== Mus musculus P3h1 – Prolyl 3-hydroxylase 1 ==

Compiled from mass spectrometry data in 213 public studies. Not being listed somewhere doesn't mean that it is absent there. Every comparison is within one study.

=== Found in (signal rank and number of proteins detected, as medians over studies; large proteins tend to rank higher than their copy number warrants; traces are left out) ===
- lung fibroblasts	rank 470 of 7100 (1 study)
- pulmonary artery smooth muscle cells	rank 360 of 2200 (1 study)
- forepaw	rank 540 of 3500 (1 study)
- pericytes	rank 660 of 5000 (1 study)
- tenocytes	rank 740 of 6200 (1 study)
- cochlea	rank 390 of 1500 (1 study)
- cardiac endothelial cells	rank 480 of 2100 (1 study)
- skin fibroblasts	rank 790 of 5400 (1 study)
- cortical astrocytes	rank 890 of 6500 (1 study)
- lymph node fibroblastic reticular cells	rank 590 of 2800 (1 study)
- somites	rank 1000 of 7500 (1 study)
- skin	rank 870 of 5500 (2 studies, 530 to 1200)
- back skin	rank 720 of 3600 (1 study)
- orthotopic ovarian tumor	rank 360 of 930 (1 study)
- cardiac outflow tract	rank 950 of 6200 (1 study)
- fibroblasts	rank 980 of 6400 (2 studies, 340 to 1600)
- anterior presomitic mesoderm	rank 1100 of 7500 (1 study)
- posterior presomitic mesoderm	rank 1100 of 7400 (1 study)
- periodontal ligament	rank 280 of 500 (1 study)
- GT1-7 cells	rank 810 of 3700 (1 study)
- calvarial osteoblasts	rank 990 of 4800 (1 study)
- NCU10K cells	rank 1000 of 3600 (1 study)
- embryonic fibroblasts	rank 1300 of 5300 (24 studies, middle half 890 to 1700)
- E0771 cells	rank 1500 of 6000 (1 study)
- ovary	rank 1600 of 6900 (2 studies, 1400 to 1800)
- granulosa cells	rank 1100 of 3200 (1 study)
- bEnd.3 cells	rank 1500 of 5300 (2 studies, 610 to 2300)
- NIH-3T3 cells	rank 1500 of 5300 (6 studies, 1000 to 3100)
- Y1 cells	rank 1200 of 3400 (1 study)
- podocytes	rank 1600 of 5500 (2 studies, 890 to 2300)
- spinal cord neural stem cells	rank 1600 of 5400 (1 study)
- pancreatic epithelial cells	rank 1700 of 5400 (1 study)
- primary myoblasts	rank 1700 of 5000 (2 studies, 1300 to 2100)
- full-grown oocytes	rank 1500 of 4200 (1 study)
- 3T3-L1 adipocytes	rank 1300 of 3000 (1 study)
- tendon	rank 1300 of 3000 (2 studies, 540 to 2200)
- subcutaneous adipose tissue	rank 2400 of 8700 (1 study)
- diaphragm	rank 2000 of 6100 (1 study)
- skeletal muscle	rank 2100 of 6500 (3 studies, 900 to 4500)
- CGR8 cells	rank 2000 of 6000 (1 study)
- KP-1 cells	rank 1600 of 3600 (1 study)
- TtT/GF cells	rank 1200 of 2000 (1 study)
- head	rank 2100 of 5800 (1 study)
- spinal cord stem cell cultures	rank 2500 of 7700 (1 study)
- embryo head	rank 2400 of 7400 (1 study)
- gonadal white adipocytes	rank 2500 of 7600 (1 study)
- Pfa1 embryonic fibroblasts	rank 1500 of 2800 (1 study)
- nucleus pulposus	rank 1900 of 4300 (1 study)
- C2C12 cells	rank 2300 of 6100 (2 studies, 1700 to 2900)
- lens	rank 1700 of 3200 (1 study)
- Pfa1 cells	rank 1900 of 4100 (1 study)
- mini-oocytes	rank 2300 of 6000 (1 study)
- reprogrammed hepatocytes	rank 1900 of 3800 (1 study)
- MEF cells	rank 2200 of 5100 (1 study)
- visceral adipose tissue	rank 2500 of 6300 (2 studies, 2400 to 2600)
- CLU177 cells	rank 2000 of 4100 (1 study)
- gonadal adipose tissue	rank 2500 of 6400 (1 study)
- subcutaneous white adipose tissue	rank 2500 of 6100 (3 studies, 2300 to 3600)
- KPK cells	rank 1900 of 3700 (1 study)
- stomach	rank 2800 of 7700 (2 studies, 1300 to 4400)
- heart	rank 2200 of 4600 (4 studies, 1400 to 2900)
- MPC3 cells	rank 1700 of 2500 (1 study)
- aorta	rank 2200 of 4600 (2 studies, 1900 to 2500)
- N9 microglia	rank 2600 of 6300 (1 study)
- thoracic aorta	rank 3000 of 7900 (1 study)
- superior mesenteric artery	rank 1700 of 2400 (1 study)
- sciatic nerve	rank 2700 of 6400 (5 studies, 760 to 4400)
- epididymal white adipose tissue	rank 2500 of 5500 (4 studies, 2000 to 2700)
- B16 cells	rank 2600 of 5600 (1 study)
- kidney tubules	rank 2600 of 5600 (1 study)
- lung tumor	rank 2600 of 5500 (1 study)
- NSC-34 cells	rank 2800 of 6300 (1 study)
- cardiomyocytes	rank 2700 of 5800 (2 studies, 1700 to 3700)
- paw skin	rank 3000 of 6900 (2 studies, 2800 to 3200)
- spleen	rank 3100 of 7000 (2 studies, 2200 to 3900)
- B16-F10 cells	rank 3100 of 7400 (1 study)
- gastruloids	rank 2600 of 5000 (1 study)
- MIN6 cells	rank 3400 of 8300 (1 study)
- kidney	rank 3400 of 8100 (4 studies, 1500 to 7100)
- embryonic stem cells	rank 2800 of 5500 (18 studies, middle half 2300 to 3100)
- LLC cells	rank 2800 of 5500 (1 study)
- C2C12 myotubes	rank 2400 of 3800 (3 studies, 2200 to 2400)
- lung	rank 3300 of 6800 (8 studies, middle half 2700 to 4200)
- cancer-associated fibroblasts	rank 2900 of 5500 (1 study)
- pluripotent stem cells	rank 3300 of 7000 (1 study)
- testis	rank 3700 of 8400 (3 studies, 2700 to 5100)
- oocytes	rank 2400 of 3700 (3 studies, 660 to 3700)
- glomerulus	rank 2900 of 5100 (4 studies, 2600 to 4100)
- embryo	rank 3000 of 5400 (2 studies, 2900 to 3000)
- heart left ventricle	rank 3000 of 5100 (2 studies, 2900 to 3100)
- right atrium	rank 3100 of 5500 (2 studies, 2700 to 3500)
- retinal progenitor cells	rank 2900 of 4700 (1 study)
- left atrium	rank 3100 of 5300 (2 studies, 2700 to 3500)
- spermatogonia	rank 3700 of 7300 (1 study)
- small intestine	rank 3300 of 6000 (2 studies, 2100 to 4500)
- hepatoma cells	rank 4000 of 8600 (1 study)
- liver sinusoidal endothelial cells	rank 3500 of 6500 (1 study)
- glomeruli	rank 4400 of 9700 (1 study)
- calvaria	rank 3000 of 4600 (1 study)
- brown adipose tissue	rank 4000 of 7900 (1 study)
- ML-1 cells	rank 3700 of 7000 (1 study)
- neural stem cells	rank 3700 of 6500 (2 studies, 1700 to 5600)
- right ventricle	rank 3300 of 5100 (1 study)
- MII oocytes	rank 3300 of 5200 (2 studies, 3100 to 3600)
- kidney glomerulus	rank 4300 of 8800 (1 study)
- left ventricle	rank 3300 of 4900 (1 study)
- bone marrow-derived macrophages	rank 4200 of 8000 (2 studies, 3200 to 5200)
- bone marrow	rank 4100 of 7600 (2 studies, 3600 to 4600)
- BV-2 cells	rank 4300 of 8100 (1 study)
- cultured microglia	rank 4100 of 7000 (1 study)
- adipose tissue	rank 3900 of 6500 (1 study)
- late 1-cell embryo	rank 3600 of 5200 (2 studies, 3500 to 3700)
- mammary xenograft tumor (Homo sapiens with Mus musculus)	rank 4500 of 8100 (1 study)
- colon	rank 4700 of 8800 (3 studies, 3300 to 5600)
- Hepa 1-6 cells	rank 4500 of 7800 (1 study)
- blood progenitor cells	rank 4700 of 8300 (1 study)
- pancreatic cancer cells	rank 4300 of 7100 (1 study)
- large intestine	rank 4500 of 7300 (1 study)
- spinal cord macrophages	rank 4900 of 8400 (1 study)
- IMG microglial cells	rank 4700 of 7700 (2 studies, 4300 to 5100)
- cortical neurons	rank 4500 of 6900 (1 study)
- spermatocytes	rank 4600 of 7000 (1 study)
- muscle stem cells	rank 4500 of 6900 (1 study)

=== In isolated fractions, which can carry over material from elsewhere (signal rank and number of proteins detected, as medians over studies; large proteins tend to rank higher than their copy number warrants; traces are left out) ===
- embryonic fibroblasts, membranes	rank 190 of 3700 (1 study)
- primary myoblasts, cytoplasm	rank 360 of 3800 (1 study)
- Engelbreth-Holm-Swarm sarcoma, extracellular matrix	rank 240 of 1600 (1 study)
- hepatic stellate cells, membranes	rank 650 of 3900 (1 study)
- embryonic fibroblasts, chromatin gradient fraction 4	rank 500 of 1900 (1 study)
- GT1-7 cells, mitochondria	rank 870 of 3400 (1 study)
- GT1-7 cells, light organelle pellet	rank 990 of 3500 (1 study)
- mesothelial cells, membranes	rank 1400 of 6000 (1 study)
- small intestinal epithelial cells, membranes	rank 1500 of 6400 (1 study)
- C2C12 cells, nucleus	rank 1600 of 5800 (1 study)
- bone marrow, membranes	rank 2500 of 8900 (1 study)

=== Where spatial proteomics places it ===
- endoplasmic reticulum and golgi apparatus	E14TG2a cells

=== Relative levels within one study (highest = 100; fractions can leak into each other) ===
- right atrium 100, left atrium 97, right ventricle 48, left ventricle 43
- small intestine 100, subcutaneous white adipose tissue 69, gonadal adipose tissue 63, bone marrow 37, down to liver 22
- paw skin 100, sciatic nerve 44, dorsal root ganglion 19
- fractions of 4T1 cells: motile vesicles 100, blebbisomes 28, 2800 g pellet 15, large extracellular vesicles 11, down to small extracellular vesicles 5

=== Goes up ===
- obese vs lean mice, ultracentrifugation-isolated AdEVs — adipocyte-derived extracellular vesicles from epididymal white adipose tissue of male C57BL/6J mice, isolated by ultracentrifugation — 2.5-fold (n=4)
- Zbed6 knockout vs wild type — C2C12 mouse myoblast cells — 1.7-fold
- Igf2 GGCT motif deletion vs wild type — C2C12 mouse myoblast cell lysates — 1.5-fold
- CD3/CD28 activation for 24 h vs non-stimulated, empty vector — primary CD4+ T cells from mice transduced with an empty vector — 2.2-fold (n=4)
- CD3/CD28 activation for 48 h vs non-stimulated, empty vector — primary CD4+ T cells from mice transduced with an empty vector — 2.9-fold (n=4)
- CYLD-deficient vs wild-type, day 3 of reprogramming — mouse embryonic fibroblasts and early iPSC colonies during reprogramming with Yamanaka factors — 1.9-fold (n=3)
- PD0325901 only (CHIR99021 withdrawn) for 3 days vs 2iL — mouse E14Tg2a embryonic stem cells — 1.6-fold (n=3)
- high-fat diet-induced obesity vs chow-fed control — inguinal white adipose tissue of adult male C57BL/6J mice — 1.8-fold (n=5)
- sepsis-associated acute kidney injury vs sepsis without kidney injury, both 24 h after LPS — kidney of adult male C57BL/6 mice — 1.9-fold (n=6)
- liver-specific Uox knockout vs control — kidney of mice with hepatocyte-specific Uox deletion and control mice — 1.8-fold (n=6)
- DEN-induced tumor vs saline-treated liver — mitochondria isolated from liver of adult C3H/HeJ mice — 3.8-fold (n=8)
- DEN-induced tumor vs nontumor tissue of DEN-treated mice — mitochondria isolated from liver of adult C3H/HeJ mice — 3.1-fold (n=9)
- CDAHFD vs regular chow — liver of mice — 1.7-fold (n=6)
- CCl4 vs olive oil control — liver of male C57BL/6 mice — 2.6-fold (n=3)
- hepatocyte Tsc1 knockout with RagA GTP vs wild type — livers of adult female mice after 24 h fasting — 1.8-fold (n=4)
- hepatocyte-specific Atg7 knockout vs control — cytoplasmic fraction of livers from 3-month-old C57BL/6 mice — 2.9-fold
- bleomycin-induced fibrosis at day 28 vs healthy day 0 — lung tissue of mice — 2.2-fold (n=4)
- bleomycin (21 days) vs PBS, in wild type — lung of adult C57BL/6J mice — 1.6-fold (n=3)
- tirapazamine-resistant subline (kept in 5 µM tirapazamine) vs parental line — mouse MH22a hepatoma cells — 1.6-fold (n=3)
- postnatal day 15 vs day 10 — oocytes isolated from mouse ovaries — 1.7-fold (n=6)
- cerulein-induced acute pancreatitis vs sham — pancreas of mice — 1.6-fold (n=6)
- Pkp2 conditional knockout vs control — right ventricle of mice — 1.6-fold (n=5)
- high-fat diet, L-NAME and chronic hypoxia vs standard chow diet — right ventricle of adult mice — 2.1-fold (n=4)
- high-fat diet vs control diet — subcutaneous white adipose tissue of adult male C57BL/6 mice — 1.7-fold (n=6)
- high-fat diet vs control diet — visceral white adipose tissue of adult male C57BL/6 mice — 2-fold (n=6)
- high-fat diet in low responders vs control diet — visceral white adipose tissue of adult male C57BL/6 mice — 1.9-fold (n=6)

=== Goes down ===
- trametinib plus nintedanib (3 days) vs untreated — secreted proteins in concentrated culture supernatant of mouse 9091 pancreatic cancer cells — 1.9-fold (n=3)
- Myc knockout vs control — splenic follicular B cells from mice, sorted and activated in culture with anti-IgM and IL-4 for 24 h — quantified only in Control (n=3)
- PD184352 (2 uM) vs no inhibitor, both GP33-stimulated for 24 h — CD8 T cells sorted from lymph nodes of P14 TCR-transgenic mice after in vitro peptide stimulation — 4.3-fold (n=3)
- oxaliplatin (25 uM, 48 h) vs vehicle — cultured dorsal root ganglion explants of adult wild-type mice — 1.7-fold (n=4)
- day 3 vs day 0 of reprogramming, wild-type — mouse embryonic fibroblasts and early iPSC colonies during reprogramming with Yamanaka factors — 1.8-fold (n=3)
- Clpp knockout plus Lonp1 knockdown vs control — immortalized mouse embryonic fibroblasts — 1.6-fold (n=3)
- 48 h of epiblast-like cell induction vs untreated — mouse embryonic stem cells (E14TG2a) differentiated towards epiblast-like cells — 2.4-fold (n=4)
- 72 h of epiblast-like cell induction vs untreated — mouse embryonic stem cells (E14TG2a) differentiated towards epiblast-like cells — 7.4-fold (n=4)
- XO vs XX wild type — female 1.8 XX mouse embryonic stem cells — 1.6-fold (n=6)
- epiblast-like cells (48 h differentiation) vs naive embryonic stem cells, both wild type — epiblast-like cells differentiated for 48 h from mouse J1 embryonic stem cells vs naive mouse J1 embryonic stem cells cultured in 2i/LIF — 1.8-fold (n=3)
- 4 weeks vs 1 week of age — kidney of C57BL/6J mice — 2.9-fold (n=10)
- NPLC0393 vs no NPLC0393, both with CCl4 — liver of male C57BL/6 mice — 2.2-fold (n=3)
- 450 mOsm/l medium vs 350 mOsm/l control, both at 37 °C — quiescent primary lung fibroblasts from mice, grown to confluence in culture — 1.4-fold (n=2)
- 4F mini-oocytes (day 21) vs in vivo fully grown oocytes — oocyte-like cells (mini-oocytes) induced in culture from mouse embryonic stem cells vs fully grown oocytes collected from ovaries of mice — 1.8-fold (n=3)
- 8F mini-oocytes (day 21) vs in vivo fully grown oocytes — oocyte-like cells (mini-oocytes) induced in culture from mouse embryonic stem cells vs fully grown oocytes collected from ovaries of mice — 1.7-fold (n=3)
- cycloheximide vs control — mouse NIH/3T3 fibroblasts — 1.5-fold (n=4)
- 14-week-old vs 4-week-old females — paw skin (dermis and epidermis) of C57BL/6J mice — 3.2-fold (n=4)
- 14-week-old vs 4-week-old females — sciatic nerve of C57BL/6J mice — 3.5-fold (n=3)
- old vs young — back skin of mice — 1.5-fold (n=4)
- imiquimod with vehicle gel vs vehicle gel only — back skin of adult mice — 1.5-fold (n=6)
- 4 weeks vs 1 week of age — spleen of C57BL/6J mice — 1.7-fold (n=10)

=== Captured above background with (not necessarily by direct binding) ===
- Klf2 pull-down vs control pull-down — nuclear extracts of mouse embryonic stem cells incubated with beads — 28-fold (n=2, technical repeats)

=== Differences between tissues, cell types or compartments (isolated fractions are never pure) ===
- MoVes vs small EVs — extracellular vesicles from mouse 4T1 breast cancer cells — 21-fold higher (n=3)
- MoVes vs large EVs — extracellular vesicles from mouse 4T1 breast cancer cells — 8.1-fold higher (n=3)
- brain capillary fraction vs whole brain lysate — Mus musculus — 7.8-fold higher (n=4)
- left atrium vs left ventricle — heart tissue of mice — 2.1-fold higher (n=3)
- lung vs liver, ZT7 — Mus musculus nuclear extract — 6.6-fold higher (n=3)
- lung vs liver, ZT10 — Mus musculus nuclear extract — 5.5-fold higher (n=3)
- right atrium vs right ventricle — heart tissue of mice — 2-fold higher (n=3)